Title: BPI fold containing family B member 1 (BPIFB1), Macaca mulatta [A0A5F8A3R2]

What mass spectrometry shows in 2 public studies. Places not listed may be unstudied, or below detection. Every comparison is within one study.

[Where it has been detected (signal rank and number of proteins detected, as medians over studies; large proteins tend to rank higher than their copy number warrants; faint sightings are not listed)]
seminal plasma [no. 72 of 1600 (1 study)]

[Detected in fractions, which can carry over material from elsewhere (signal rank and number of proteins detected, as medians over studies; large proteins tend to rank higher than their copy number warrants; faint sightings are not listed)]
amniotic fluid, depleted of abundant proteins [no. 110 of 1300 (1 study)]

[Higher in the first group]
gestation day 110 vs day 85 [albumin-depleted amniotic fluid from pregnant rhesus macaques]: 7.2-fold (n=7)
gestation day 135 vs day 85 [albumin-depleted amniotic fluid from pregnant rhesus macaques]: 7-fold (n=7)